== Plasma metabolites in untrained men 3 hours after sprint-interval cycling ==

Untrained men performed six 30-second all-out cycling sprints with 4-minute recoveries. Plasma taken 3 hours after the session is compared with plasma from the same men before exercise. The sample captures the recovery phase, when energy stores are being restored and fat mobilization can stay high.

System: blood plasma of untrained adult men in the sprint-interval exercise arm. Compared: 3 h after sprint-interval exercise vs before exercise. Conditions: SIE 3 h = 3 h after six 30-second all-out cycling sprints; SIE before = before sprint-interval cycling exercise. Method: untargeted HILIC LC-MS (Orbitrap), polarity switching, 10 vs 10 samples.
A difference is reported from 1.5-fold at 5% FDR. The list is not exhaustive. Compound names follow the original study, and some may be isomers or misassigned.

Of 252 compounds compared, 15 were higher and 9 lower in “SIE 3 h” than in “SIE before”.

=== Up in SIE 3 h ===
- FA 17:1 [4.7-fold, 10/10 agree, q=0.0002]
- 3-Hydroxybutyric acid [3.8-fold, 9/10 agree, q=0.001]
- FA 20:1 [3.6-fold, 10/10 agree, q=0.0004]
- Oleic acid [3.4-fold, 10/10 agree, q=0.0003]
- Xanthine [3.3-fold, 10/10 agree, q=0.0001]
- Myristic acid [3.3-fold, 10/10 agree, q=0.0005]
- FA 20:2 [3-fold, 10/10 agree, q=0.0001]
- Docosahexaenoic acid [2.6-fold, 10/10 agree, q=0.0002]
- Arachidonic acid [2.5-fold, 10/10 agree, q=8e-05]
- FA 17:0 [2.4-fold, 10/10 agree, q=0.0008]
- Decanoic acid [2.3-fold, 8/10 agree, q=0.03]
- 4-Hydroxybutyric acid [2.2-fold, 10/10 agree, q=3e-05]
- CAR 2:0 [2.1-fold, 10/10 agree, q=3e-05]
- 2-Oxobutyric acid [1.8-fold, 10/10 agree, q=9e-05]
- Hydroxyphenyllactic acid [1.6-fold, 10/10 agree, q=9e-05]

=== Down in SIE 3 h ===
- Taurochenodeoxycholic acid [3.3-fold, 9/10 agree, q=0.0004]
- Glycocholic acid [2.9-fold, 9/10 agree, q=0.0005]
- Glycochenodeoxycholic acid [2.8-fold, 9/10 agree, q=0.0007]
- Maltol sulfate [2.3-fold, 10/10 agree, q=0.0004]
- S-Methylmethionine [1.9-fold, 10/10 agree, q=9e-05]
- 2-Hydroxypyridine sulfate [1.8-fold, 10/10 agree, q=0.0002]
- Valeric acid [1.7-fold, 9/10 agree, q=0.008]
- Methionine sulfoxide [1.6-fold, 9/10 agree, q=0.007]
- Hippuric acid [1.6-fold, 8/10 agree, q=0.01]

Free fatty acids such as oleic acid and FA 20:1 and 17:1 rise 3.4- to 4.7-fold, with 3-hydroxybutyrate up almost 4-fold and xanthine still raised. Conjugated bile acids fall about 3-fold. There was no resting control, so time since the last meal and time of day may account for part of the lipid and bile-acid changes.